## TGGT1_314970 – root hair defective 3 gtp-binding protein (rhd3) protein in Toxoplasma gondii

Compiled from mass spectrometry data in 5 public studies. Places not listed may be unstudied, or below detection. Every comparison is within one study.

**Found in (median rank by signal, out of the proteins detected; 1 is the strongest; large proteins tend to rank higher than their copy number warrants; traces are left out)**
- tachyzoites; #430 of 4400 (3 studies, 370 to 490)
- cultured cells; #540 of 2600 (1 study)

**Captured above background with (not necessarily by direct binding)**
- SDHB-HA pull-down vs QCR2-HA pull-down, in anti-HA immunoprecipitations from Toxoplasma gondii tachyzoites: 3.7x (n=4)